# RHTO_06288, ABC metal ion transporter, putative in Rhodotorula toruloides

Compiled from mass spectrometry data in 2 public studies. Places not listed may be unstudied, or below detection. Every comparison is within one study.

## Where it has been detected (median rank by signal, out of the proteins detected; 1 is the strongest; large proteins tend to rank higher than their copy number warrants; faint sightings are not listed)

* cultured cells | #1600 of 3000 (2 studies, 990 to 2200)

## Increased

* Rhodotorula toruloides CBS 14 cells grown in batch bioreactor cultures under nitrogen limitation | xylose vs glucose as sole carbon source | 2x (n=3)

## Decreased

* Rhodotorula toruloides cells grown on xylose in batch bioreactors | 120 h stationary phase vs 48 h exponential phase | 1.8x (n=3)
* Rhodotorula toruloides cells grown on xylose in batch bioreactors | 168 h late stationary phase vs 48 h exponential phase | 1.9x (n=3)